XP_417389.3 (exportin-2) in Gallus gallus

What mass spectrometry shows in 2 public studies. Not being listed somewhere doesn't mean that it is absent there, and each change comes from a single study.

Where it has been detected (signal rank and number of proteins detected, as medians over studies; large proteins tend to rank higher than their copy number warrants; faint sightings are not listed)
- DF-1 cells — #130 of 2800 (1 study)
- DF-1 cells (Gallus gallus with Infectious bursal disease virus) — #130 of 2900 (1 study)
- egg tooth — #440 of 1400 (1 study)
- upper beak epithelium — #850 of 1500 (1 study)